Uridine 5'-monophosphate synthase (CHLRE_01g048950v5), Chlamydomonas reinhardtii

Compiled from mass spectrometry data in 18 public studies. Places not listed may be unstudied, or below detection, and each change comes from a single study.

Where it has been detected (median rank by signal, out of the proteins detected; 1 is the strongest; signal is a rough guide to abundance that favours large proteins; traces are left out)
• cultured cells; no. 520 of 2400 (14 studies, middle half 440 to 620)

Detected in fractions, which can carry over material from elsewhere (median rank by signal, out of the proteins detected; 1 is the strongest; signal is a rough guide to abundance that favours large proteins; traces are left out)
• cultured cells, lipid droplets; no. 64 of 390 (1 study)
• cultured cells, membranes; no. 240 of 1800 (1 study)
• cultured cells, thylakoids; no. 360 of 2200 (1 study)
• cultured cells, extracellular vesicles; no. 340 of 1400 (1 study)